Large ribosomal subunit protein uL11 (rplK) in Akkermansia muciniphila

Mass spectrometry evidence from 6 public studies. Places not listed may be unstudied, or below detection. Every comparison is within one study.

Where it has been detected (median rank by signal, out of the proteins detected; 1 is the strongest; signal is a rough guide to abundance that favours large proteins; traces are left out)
  cultured cells: no. 250 of 1400 (4 studies, 70 to 450)
  feces (Mus musculus with Bacteroides caecimuris with Akkermansia muciniphila): no. 1200 of 3900 (1 study)

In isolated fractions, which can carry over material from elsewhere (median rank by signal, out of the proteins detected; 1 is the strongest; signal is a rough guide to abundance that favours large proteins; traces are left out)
  cultured cells, extracellular vesicles: no. 68 of 1200 (1 study)
  cultured cells, EV-free supernatant: no. 170 of 1000 (1 study)

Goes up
  feces of gnotobiotic mice colonized with Bacteroides caecimuris; added Akkermansia muciniphila vs Bacteroides caecimuris alone, in control mice: quantified only in wild type, +Akkermansia (n=6)
  feces of gnotobiotic mice colonized with Bacteroides caecimuris; added Akkermansia muciniphila vs Bacteroides caecimuris alone, in Hsp60-deleted mice: quantified only in Hsp60 deletion, +Akkermansia (n=6)